== MAFG – Transcription factor MafG, Homo sapiens ==

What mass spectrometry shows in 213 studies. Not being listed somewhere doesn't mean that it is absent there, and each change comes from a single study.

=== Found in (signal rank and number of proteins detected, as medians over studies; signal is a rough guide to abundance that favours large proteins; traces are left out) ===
* CD4+ T cells [rank 1900 of 7700 (1 study)]
* leukemic stem/progenitor cells [rank 2300 of 7800 (1 study)]
* neutrophils [rank 1700 of 4100 (2 studies, 1500 to 1800)]
* PL-21 cells [rank 2100 of 5700 (1 study)]
* MM6 cells [rank 2300 of 5900 (1 study)]
* Hs 578T cells [rank 2400 of 5800 (1 study)]
* blood neutrophils [rank 2000 of 4000 (5 studies, 1500 to 2800)]
* AML cells [rank 2500 of 6000 (1 study)]
* WM239A cells [rank 2800 of 7200 (1 study)]
* melanoma [rank 2900 of 7300 (1 study)]
* ML-2 cells [rank 2600 of 5800 (1 study)]
* pancreatic islets [rank 2700 of 5800 (2 studies, 1800 to 3600)]
* Mono-Mac-6 cells [rank 2700 of 6000 (1 study)]
* mobilized peripheral blood CD34+ cells [rank 3200 of 8300 (1 study)]
* KM12 cells [rank 2900 of 6700 (1 study)]
* vertebra [rank 2800 of 5700 (1 study)]
* A549 cells (Homo sapiens with Influenza A virus) [rank 3500 of 8800 (2 studies, 3200 to 3700)]
* RKO cells [rank 2900 of 6100 (4 studies, 1800 to 4600)]
* HEL cells [rank 2800 of 5500 (1 study)]
* monocytes [rank 2300 of 3900 (1 study)]
* NB1 cells [rank 3500 of 8300 (2 studies, 1100 to 5900)]
* SIG-M5 cells [rank 2900 of 5800 (1 study)]
* iPSC-derived dopaminergic neurons [rank 3700 of 8800 (1 study)]
* A549 cells [rank 3400 of 7500 (9 studies, middle half 2900 to 3900)]
* prostate cancer cells [rank 3700 of 8400 (2 studies, 3600 to 3700)]
* MV4-11 cells [rank 3400 of 7000 (4 studies, 2800 to 4800)]
* OCI-AML5 cells [rank 3100 of 5900 (1 study)]
* T-ALL cells [rank 3600 of 7500 (1 study)]
* Burkitt lymphoma tumor [rank 2900 of 4900 (1 study)]
* exocrine pancreas [rank 3500 of 6700 (1 study)]
* MOLM-13 cells [rank 3700 of 7600 (2 studies, 3200 to 4200)]
* HLE-B3 cells [rank 2900 of 4600 (1 study)]
* U1 cells (Homo sapiens with Human immunodeficiency virus 1) [rank 3400 of 6400 (1 study)]
* Kasumi-1 cells [rank 2900 of 4500 (1 study)]
* THP-1 cells [rank 3300 of 6100 (8 studies, middle half 2800 to 3700)]
* OCI-AML2 cells [rank 3400 of 6100 (1 study)]
* MIA PaCa-2 cells [rank 4000 of 8600 (1 study)]
* U937 cells [rank 3500 of 6400 (1 study)]
* K562 cells [rank 3700 of 7100 (9 studies, middle half 3200 to 4100)]
* EOL-1 cells [rank 3400 of 5900 (1 study)]
* HT-1080 cells [rank 3700 of 6900 (2 studies, 3500 to 3900)]
* SH-SY5Y cells [rank 4100 of 8600 (6 studies, 1800 to 5400)]
* intermediate monocytes [rank 2800 of 4100 (1 study)]
* vertebra bone marrow [rank 3300 of 5400 (1 study)]
* MEL202 R625G-DEG cells [rank 4000 of 7900 (1 study)]
* MAST109 cells [rank 4200 of 8700 (1 study)]
* NB4 cells [rank 3500 of 6000 (1 study)]
* MM.1S cells [rank 3800 of 7100 (2 studies, 3000 to 4600)]
* BT-20 cells [rank 4100 of 8100 (1 study)]
* Jurkat cells [rank 3900 of 7500 (6 studies, 2600 to 5100)]
* CD8+ CAR-T cells [rank 3600 of 6400 (1 study)]
* pelvis [rank 3400 of 5400 (1 study)]
* HT-29 cells [rank 4400 of 9100 (3 studies, 4100 to 5200)]
* Huh7 cells [rank 3900 of 7300 (4 studies, 1100 to 4700)]
* THP-1 macrophages [rank 3400 of 5500 (3 studies, 2600 to 3600)]
* SUM159PT cells [rank 3700 of 6400 (1 study)]
* EBC-1 cells [rank 3900 of 7100 (1 study)]
* T2 cells [rank 3200 of 4700 (1 study)]
* Merkel cell carcinoma xenograft tumor (Homo sapiens with Mus musculus) [rank 4800 of 11000 (1 study)]
* HepG2 cells [rank 4300 of 8200 (5 studies, 3500 to 5800)]
* SKM-1 cells [rank 3600 of 6000 (1 study)]
* OCI-AML3 cells [rank 3700 of 6000 (1 study)]
* KCNR cells [rank 4400 of 8700 (1 study)]
* H460 cells [rank 3800 of 6500 (1 study)]
* AML blasts [rank 3400 of 5000 (1 study)]
* A549-ACE2 cells (Homo sapiens with Severe acute respiratory syndrome coronavirus 2) [rank 3600 of 5700 (1 study)]
* colon cancer cells [rank 3700 of 6100 (1 study)]
* cultured cancer cells [rank 4400 of 8300 (1 study)]
* NCI-H2030 cells [rank 4200 of 7900 (1 study)]
* A549-ACE2 cells (Homo sapiens with Severe acute respiratory syndrome-related coronavirus) [rank 3600 of 5700 (1 study)]
* fibroblasts (Homo sapiens with Human betaherpesvirus 5) [rank 4000 of 6900 (1 study)]
* MDA-MB-231-LM2 cells [rank 3700 of 5600 (1 study)]
* H441 cells [rank 4300 of 7600 (1 study)]
* peripheral blood AML blasts [rank 3700 of 5500 (1 study)]
* SW620 cells [rank 4100 of 6800 (3 studies, 3000 to 4300)]
* embryonic stem cells [rank 4400 of 8100 (2 studies, 3600 to 5300)]
* PSN1 cells [rank 4700 of 8900 (1 study)]
* Ishikawa cells [rank 4100 of 6800 (1 study)]
* peripheral blood leukemia cells [rank 3800 of 5600 (3 studies, 3600 to 3800)]
* MDA-MB-231 cells [rank 3900 of 6000 (8 studies, middle half 2900 to 4400)]
* valve interstitial cells [rank 4400 of 7600 (1 study)]
* LPS141 cells [rank 4600 of 8200 (1 study)]
* MFM223 and MDA-MB-231 cells [rank 4200 of 6900 (1 study)]
* THP-1 macrophages (Homo sapiens with Vaccinia virus) [rank 4300 of 7200 (1 study)]
* PLB-985 cells [rank 3900 of 5900 (1 study)]
* HEK293T cells [rank 4700 of 8500 (4 studies, 2600 to 6000)]
* SEM cells [rank 4600 of 8100 (1 study)]
* A549 cells (Homo sapiens with Simian adenovirus Y25 with Severe acute respiratory syndrome coronavirus 2) [rank 4100 of 6400 (1 study)]
* A549-ACE2 cells [rank 3900 of 5700 (1 study)]
* SW480 cells [rank 4700 of 8200 (4 studies, 4200 to 5200)]
* Panc-1 cells [rank 4400 of 7000 (2 studies, 2700 to 6000)]
* prefrontal cortex [rank 4900 of 8500 (1 study)]
* HEL92.1.7 cells [rank 4000 of 5800 (1 study)]
* HAP1 cells [rank 4900 of 8600 (3 studies, 4800 to 5700)]
* LS1034 cells [rank 4800 of 7900 (1 study)]
* HCT116 cells [rank 4400 of 6700 (9 studies, middle half 3900 to 4800)]
* A375 cells [rank 4800 of 7900 (2 studies, 3400 to 6100)]
* TIG-3 cells [rank 4400 of 6700 (1 study)]
* SW1990 cells [rank 4500 of 7000 (1 study)]
* HEK293 cells [rank 4900 of 8100 (5 studies, 4200 to 5400)]
* ARPE-19 cells [rank 4900 of 8300 (1 study)]
* KBM-7 cells [rank 4800 of 7500 (1 study)]
* medulloblastoma [rank 5000 of 8200 (1 study)]
* microglia [rank 4700 of 7200 (1 study)]
* Mast97 cells [rank 5200 of 8700 (1 study)]
* medulloblastoma tumor [rank 5000 of 8300 (1 study)]
* SK-MEL-147 cells [rank 4900 of 8000 (1 study)]
* Flp-In T-REx 293 cells [rank 5100 of 8300 (1 study)]
* KM12SM cells [rank 4600 of 6700 (1 study)]
* Huh7 cells (Homo sapiens with MERS coronavirus) [rank 4600 of 6900 (1 study)]
* embryoid bodies [rank 5500 of 9500 (1 study)]
* MDA-MB-468 cells [rank 4600 of 6700 (1 study)]
* MEG-01 cells [rank 4800 of 7300 (2 studies)]
* NALM-6 cells [rank 5100 of 8100 (1 study)]
* cancer cell lines [rank 4900 of 7300 (1 study)]
* LM2 cells [rank 4900 of 7400 (1 study)]
* Ewing sarcoma cells [rank 4900 of 7300 (1 study)]
* induced pluripotent stem cells [rank 5400 of 8800 (2 studies, 5300 to 5600)]
* IMR-90 cells [rank 5300 of 8100 (1 study)]
* MCF7 cells [rank 5500 of 8700 (2 studies, 5400 to 5600)]
* iPSC-derived cardiomyocytes [rank 5500 of 8600 (2 studies, 4200 to 6800)]
* SK-MEL-2 cells [rank 5300 of 8000 (1 study)]
* SU.86.86 cells [rank 5300 of 7900 (1 study)]
* OPM-2 cells [rank 5400 of 8100 (1 study)]
* RC-K8 cells [rank 5300 of 7800 (1 study)]
* OCI-Ly1 cells [rank 5400 of 7900 (1 study)]
* iPSC-derived neuronal cells [rank 5300 of 7600 (1 study)]
* LP-1 cells [rank 5500 of 8100 (1 study)]
* iPSC-derived macrophages [rank 6200 of 9100 (1 study)]
* foreskin fibroblasts [rank 6200 of 8800 (1 study)]
* colorectal tumor [rank 6600 of 10000 (1 study)]
* SNU-C5 cells (Homo sapiens with Escherichia coli) [rank 6400 of 9100 (1 study)]
* 1321N1 cells [rank 7000 of 11000 (1 study)]

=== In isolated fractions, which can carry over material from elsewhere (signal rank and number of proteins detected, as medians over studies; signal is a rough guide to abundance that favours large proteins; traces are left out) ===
* HL-60 cells, nucleus [rank 390 of 1900 (1 study)]

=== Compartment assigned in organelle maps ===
* nucleus, including nucleolus [HCC827 cells, MCF7 cells, NCI-H322 cells]
* nucleus [NCI-H1975 cells, HEK293 cells, iNeurons]

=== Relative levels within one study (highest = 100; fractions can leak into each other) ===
* SUM149PT cells 100, MDA-MB-157 cells 52, BT-20 cells 48, HCC38 cells 41, down to T47D cells 25
* PL-21 cells 100, MM6 cells 87, ML-2 cells 74, Mono-Mac-6 cells 65, down to KG-1 cells 10
* SK-N-AS cells 100, Jurkat cells 98, CAL-33 cells 38, HEK293T cells 23
* PH5CH hepatocytes 100, SNU-387 cells 79, HuH-6 cells 66, HuH-1 cells 57, down to HLE cells 38
* K562 cells 100, NCI-H2030 cells 79, LPS141 cells 70, Jurkat cells 69, down to MCF7 cells 20
* PH5CH cells 100, SNU-387 cells 79, PH5CM-LTb1 cells 69, Huh-6 cells 66, down to HLE cells 38
* GIN8 cells 100, GIN31 cells 93, GIN28 cells 52, astrocytes 46
* fractions of neural stem cells: nucleus 100, whole 27, cytosol 16
* NOMO-1 cells 100, K562 cells 33, MOLM-16 cells 30

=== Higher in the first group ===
* NS1 G184R vs NS1 G184 virus (F103/M106 background) — human A549 cells — 2.3x (n=6)
* NS1 G184R vs NS1 G184 virus (dsRNA-binding mutant, F103/M106 background) — human A549 cells — 8x (n=6)
* SARS-CoV-2 infection vs mock — primary human brain astrocytes cultured from healthy cortical tissue — 1.5x (n=3)
* HIV-1 and SARS-CoV-2 co-infection vs mock — primary human brain astrocytes cultured from healthy cortical tissue — 1.6x (n=3)
* EBV infection (2 days) vs uninfected — primary B cells isolated from human peripheral blood and cultured — 1.7x (n=3)
* 24 h after induction vs uninduced, both DMSO vehicle — chromatin fraction of human BLaER1 cells — 2.2x (n=3)
* cortical organoids (IDMA medium) vs undifferentiated iPSCs — 10-week cortical organoids differentiated from human induced pluripotent stem cells vs human induced pluripotent stem cells (UCLiOO017-A-1 line) — quantified only in IDMA organoid (n=3)
* covalent PIN1 inhibitor CL74 vs DMSO — cultured human cells — 1.5x (n=2)
* Torin plus ATR inhibitor vs Torin alone — cultured human cells (FamC set) — 1.7x (n=4)
* Torin plus ATR inhibitor vs Torin alone — cultured human cells (FamB set) — 1.7x (n=4)
* polychromatophilic stage vs late basophilic stage — FACS-sorted erythroid cells from in vitro differentiation of human CD34+ hematopoietic stem and progenitor cells — 1.9x (n=4)
* orthochromatic stage vs polychromatophilic stage — FACS-sorted erythroid cells from in vitro differentiation of human CD34+ hematopoietic stem and progenitor cells — 1.6x (n=4)
* BRG1 knockout after 8 months vs early time point — human HCT116 colorectal cancer cells — 1.4x (n=2)
* auxin-induced UPF1 depletion (12 h) vs DMSO — human HCT116 cells with auxin-inducible degron-tagged UPF1 — 1.5x (n=3)
* auxin-induced UPF1 depletion (18 h) vs DMSO — human HCT116 cells with auxin-inducible degron-tagged UPF1 — 1.6x (n=5)
* auxin-induced UPF1 depletion (24 h) vs DMSO — human HCT116 cells with auxin-inducible degron-tagged UPF1 — 1.8x (n=4)
* KRAS G12D vs wild-type KRAS expression — human HEK293 Flp-In T-REx cells with tetracycline-induced KRAS-APEX2 fusion — 2.3x (n=3)
* KRAS G13D vs wild-type KRAS expression — human HEK293 Flp-In T-REx cells with tetracycline-induced KRAS-APEX2 fusion — 2.3x (n=3)
* COX6B1 knockout vs wild type — human HEK293 cells — 2x (n=3)
* ATP5F1B knockout vs wild type — human HEK293 cells — 1.5x (n=3)
* SDHA knockout vs control — human HEK293 cells — 1.8x (n=3)
* hypoxia (1% O2, 1 week) vs normoxia (21% O2) — human HEK293 wild-type cells — 2.5x (n=3)
* MG132 vs DMSO in complete medium — human HEK293T cells — 2.5x (n=4)
* MLN4924 vs DMSO in complete medium — human HEK293T cells — 3.9x (n=4)
* MG132 vs DMSO in cysteine-free medium — human HEK293T cells — 3.8x (n=4)
* MLN4924 vs DMSO in cysteine-free medium — human HEK293T cells — 4.1x (n=4)
* MG132 (from 2 h after infection) vs no MG132, in vaccinia virus infection at 12 h — human HFFF-TERT fibroblasts — 2.1x (n=3)
* elesclomol with CuCl2 vs vehicle (DMSO) — human HT-1080 fibrosarcoma cells — 2.1x (n=3)
* 10 h (G2) vs 0 h after release from palbociclib arrest — human hTERT-RPE-1 cells synchronised with palbociclib — 1.5x (n=2)
* 15 h (M/early G1) vs 0 h after release from palbociclib arrest — human hTERT-RPE-1 cells synchronised with palbociclib — 1.4x (n=2)
* day 4 of differentiation vs day 0 iPSCs — human Ff-I01 iPSCs differentiated into hepatocyte-like cells in 2D culture — 3.6x (n=2)
* day 7 of differentiation vs day 0 iPSCs — human Ff-I01 iPSCs differentiated into hepatocyte-like cells in 2D culture — 3x (n=3)
* day 9 of differentiation vs day 0 iPSCs — human Ff-I01 iPSCs differentiated into hepatocyte-like cells in 2D culture — 1.9x (n=3)
* day 17 of differentiation vs day 0 iPSCs — human Ff-I01 iPSCs differentiated into hepatocyte-like cells in 2D culture — 2.8x (n=2)
* co-culture with MDA-MB-231 cells (24 h, Transwell) vs culture alone — human MCF7 breast cancer cells — 1.3x (n=3)
* long-term estrogen-deprived (LTED) vs parental, both serum-starved and unstimulated — human MCF7 breast cancer cells — 2.1x (n=3)
* tamoxifen-resistant (TAMR) vs parental, both serum-starved and unstimulated — human MCF7 breast cancer cells — 5.1x (n=3)
* 3 nM carfilzomib (16 h) vs DMSO — human OPM2 multiple myeloma cells — 1.5x (n=3)
* 500 nM brequinar (7 days) vs DMSO — human PaTu-8902 pancreatic cancer cells — 1.5x (n=3)
* 5 uM brequinar (7 days) vs DMSO — human PaTu-8902 pancreatic cancer cells — 1.4x (n=3)
* 5 uM brequinar (24 h) vs DMSO — human PaTu-8988T pancreatic cancer cells — 1.3x (n=3)
* compound T (48 h) vs DMSO — human PC3 cells — 1.6x (n=3)
* CTCF degradation by IAA (24 h) vs untreated — human SEM B-cell acute lymphoblastic leukemia cells carrying an auxin-inducible degron on CTCF — 1.3x (n=3)
* CTCF degradation by IAA (48 h) vs untreated — human SEM B-cell acute lymphoblastic leukemia cells carrying an auxin-inducible degron on CTCF — 1.4x (n=3)
* 10 µM TBBPA vs DMSO (8 days) — in vitro differentiated human SGBS adipocytes — 2.2x (n=4)
* 10 µM TCBPA vs DMSO (8 days) — in vitro differentiated human SGBS adipocytes — 1.9x (n=4)
* 10-fold excess cysteine vs complete medium (24 h) — human SKBR3 cells — 1.8x (n=3)
* hypoxia vs normoxia, both at pH 6.4 — human SW1222 colorectal cancer cells — 1.5x (n=3)
* acidic pH 6.4 vs pH 7.4, both in hypoxia — human SW1222 colorectal cancer cells — 2.8x (n=3)
* temozolomide for 6 days vs untreated — human U251 glioblastoma cells under continuous temozolomide treatment — 1.6x (n=5)
* EL133 vs DMSO — human U2OS cells — 1.5x (n=4)

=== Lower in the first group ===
* PR8 virus with NS1 F103/M106 infection vs mock — human A549 cells — 1.8x (n=6)
* leukocyte adhesion deficiency vs healthy — purified blood neutrophil granulocytes from humans — 5.3x (n=3)
* venetoclax-azacitidine resistant subline vs parental — human HL-60 acute myeloid leukemia cells — 4.4x (n=4)
* CD44 siRNA knockdown vs control — human Hs578T breast cancer cells — 1.4x (n=3)
* replicative senescent vs proliferative, both ATP-supplemented — NP-40-insoluble fraction of human IMR90 lung fibroblasts — 1.5x (n=4)
* replicative senescent vs proliferative — total lysate of human IMR90 lung fibroblasts — 1.6x (n=4)
* day 4 vs day 0 of neuronal differentiation — H9 human embryonic stem cells differentiating into induced neurons by NGN2 induction — 1.3x (n=2)
* day 60 vs day 5 of maturation, wild type — human iPSC-derived cardiomyocytes — quantified only in WT day 5 (n=3)
* heat shock (0 h recovery) vs mock shock — NP-40-soluble proteins of human K562 cells — 2.2x (n=3)
* LNCaP prostate cancer cells vs benign RWPE-1 cells, both in MEM — human LNCaP prostate cancer cells vs human RWPE-1 benign prostate epithelial cells — 1.5x (n=3)
* PRLX-93936 (500 nM, 10 h) vs DMSO — human PANC-1 pancreatic cancer cells — 1.7x (n=3)
* RMC-7977 (168 h) vs DMSO — human PANC-1 pancreatic cancer cells — 1.8x (n=3)
* MVA infection (12 h) vs mock-infected (12 h) — PMA-differentiated human THP-1 macrophages — 1.8x (n=2)
* MVA infection with cytosine arabinoside (12 h) vs mock-infected (12 h) — PMA-differentiated human THP-1 macrophages — 1.9x (n=2)
* PMA-differentiated M0 macrophages vs undifferentiated THP-1 monocytes — PMA-differentiated human THP-1 macrophages vs human THP-1 cells — 1.8x (n=3)
* 2% DMSO vs N2B27 medium without DMSO — human naive pluripotent stem cells differentiated in 2D culture toward trophectoderm — 2x
* etoposide-resistant WERI-ETOR vs parental WERI-RB1 — human WERI-RB1 retinoblastoma cells — 4.1x (n=5)

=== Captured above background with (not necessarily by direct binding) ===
* anti-SND1 pull-down vs IgG, uninfected cells — co-immunoprecipitations from human A549-ACE2 cells — 2.9x (n=2)
* anti-SND1 pull-down vs IgG, SARS-CoV-2 infected cells — co-immunoprecipitations from human A549-ACE2 cells — 4.2x (n=2)
* PSMA4-miniTurbo pull-down vs miniTurbo-only control pull-down, both untreated — streptavidin pull-downs of biotinylated proteins from human HEK293 (Flp-In T-REx) cells expressing PSMA4-miniTurbo vs streptavidin pull-downs of biotinylated proteins from human HEK293 (Flp-In T-REx) cells expressing miniTurbo alone — 2.3x (n=4)
* NRF2 E79Q miniTurbo pull-down vs NLS-miniTurbo control — streptavidin pull-downs of biotinylated proteins from human HEK293T cells expressing miniTurbo fusions — quantified only in NRF2 E79Q (n=3)
* MAFG miniTurbo pull-down (DMSO) vs NLS-miniTurbo control — streptavidin pull-downs of biotinylated proteins from human HEK293T cells expressing miniTurbo fusions — quantified only in MAFG DMSO (n=2)
* wild-type consensus motif bait vs mutated consensus motif bait — DNA-bait pull-downs from extracts of human acute leukemia cells — 3.3x (n=4)
* His6-Max pull-down vs His6-GFP control pull-down — His6-tagged bait pull-downs on m-IMAC columns from human MCF-7 cell lysate — 4.3x (n=3, technical repeats)
* C/EBPα p42-BirA vs BirA alone — neutravidin pull-downs of biotinylated proteins from human NB4 cells expressing BirA ligase — 5.8x (n=8)
* C/EBPα p30-BirA vs BirA alone — neutravidin pull-downs of biotinylated proteins from human NB4 cells expressing BirA ligase — 5.4x (n=4)
* TurboID-Δ40p53α pull-down vs TurboID alone — streptavidin pull-downs from human U2OS Flp-In T-REx cells expressing TurboID fusions, induced with tetracycline for 24 h — quantified only in Δ40p53α (n=3)
* TurboID-MAFG proximity labeling vs TurboID-NLS control — streptavidin pull-downs of biotinylated proteins from human WM164 melanoma cells expressing TurboID — quantified only in MAFG (n=3)

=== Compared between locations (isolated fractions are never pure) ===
* nucleus vs cytosol, resting cells — Homo sapiens CD4+ T cells — 6.4x higher (n=3)
* HepG2 cells vs PH5CH hepatocytes — Homo sapiens — 2.2x lower (n=3)
* HLE cells vs PH5CH hepatocytes — Homo sapiens — 2.6x lower (n=3)
* nucleus vs whole cell input — human neural stem cells — 3.6x higher (n=4)
* nucleus vs cytosol — human neural stem cells — 6.1x higher (n=4)

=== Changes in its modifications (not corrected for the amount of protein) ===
* S124 phosphorylation (O15525): 30 min anti-IgM stimulation vs unstimulated, both with DMSO solvent — human BL-2 Burkitt lymphoma cells — 1.7x lower (n=2)
* S124 phosphorylation (O15525): DYRK1B-SFB overexpression (doxycycline, 36 h) vs DYRK1B control line — human RPE1 epithelial cells — 2.4x higher (n=2)